== Sus scrofa CDC42 (Cell division control protein 42 homolog) ==

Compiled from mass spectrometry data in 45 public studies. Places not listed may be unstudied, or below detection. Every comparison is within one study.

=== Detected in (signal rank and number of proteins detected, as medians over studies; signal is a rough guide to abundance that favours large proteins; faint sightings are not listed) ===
stomach fundus: #120 of 2400 (1 study)
lung: #150 of 2800 (2 studies, 120 to 190)
pancreatic ductal organoids: #270 of 8300 (1 study)
duodenum: #190 of 3500 (1 study)
cecum: #220 of 3500 (1 study)
stomach pylorus: #210 of 3000 (1 study)
muscle satellite cells: #220 of 2700 (1 study)
proximal colon: #250 of 3500 (1 study)
small intestine submucosa: #160 of 1300 (1 study)
distal colon: #250 of 3200 (1 study)
glomerulus: #180 of 1400 (1 study)
pancreas: #420 of 6500 (2 studies, 400 to 440)
jejunum: #190 of 1300 (1 study)
jejunum (Sus scrofa domesticus with Porcine epidemic diarrhea virus): #190 of 1300 (1 study)
jejunum: #320 of 3500 (1 study)
peripheral blood mononuclear cells: #310 of 2800 (1 study)
vocal fold: #230 of 1600 (1 study)
IPEC-J2 cells (Sus scrofa with Salmonella enterica): #280 of 2100 (1 study)
endometrium: #470 of 5100 (1 study)
lung lower lobe: #380 of 3200 (1 study)
lung: #430 of 4200 (2 studies, 160 to 700)
ileum: #390 of 3300 (1 study)
caudate nucleus: #530 of 5100 (1 study)
IPEC-J2 cells: #340 of 2000 (1 study)
kidney: #430 of 3300 (1 study)
lung upper lobe: #410 of 2900 (1 study)
cerebral cortex: #530 of 4600 (1 study)
retina: #210 of 630 (2 studies, 190 to 220)
right atrium: #610 of 5200 (1 study)
right ventricle: #600 of 5000 (1 study)
left ventricle: #620 of 5000 (1 study)
airway leukocytes: #470 of 2400 (1 study)
left atrium: #700 of 5200 (1 study)
longissimus dorsi muscle: #720 of 5100 (1 study)
artery: #500 of 2100 (1 study)
liver: #660 of 3700 (2 studies, 550 to 770)
pituitary gland: #890 of 6400 (1 study)
adenohypophysis: #610 of 2600 (1 study)
skeletal muscle (thigh): #520 of 1700 (1 study)
heart left ventricle: #630 of 2400 (2 studies, 610 to 640)
breast: #640 of 2200 (1 study)
anterior pituitary cells: #1200 of 6400 (1 study)
skeletal muscle (upper arm): #590 of 1600 (1 study)
heart: #750 of 2000 (2 studies, 570 to 930)
biceps femoris muscle: #500 of 910 (1 study)
blood plasma: #540 of 1000 (1 study)
skeletal muscle: #710 of 1800 (4 studies, 510 to 1100)
granulosa cells: #1100 of 3700 (2 studies, 750 to 1400)
triceps brachii muscle: #570 of 950 (1 study)
fermented sausage (Sus scrofa with Lactococcus lactis): #870 of 1900 (1 study)
heart: #760 of 1400 (1 study)
liver: #800 of 1500 (1 study)

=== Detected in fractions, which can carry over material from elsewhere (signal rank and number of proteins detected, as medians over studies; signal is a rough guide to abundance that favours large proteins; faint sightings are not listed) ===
gastric parietal cells, tubulovesicles: #85 of 2400 (1 study)
gastric parietal cells, stimulation-associated vesicles: #100 of 2400 (1 study)
seminal plasma, extracellular vesicles: #88 of 1500 (4 studies, 41 to 180)
kidney, cytosol: #220 of 1600 (1 study)
liver, cytosol: #290 of 1300 (1 study)
breast, decellularized extracellular matrix: #380 of 1300 (1 study)
artery, decellularized extracellular matrix: #580 of 2400 (1 study)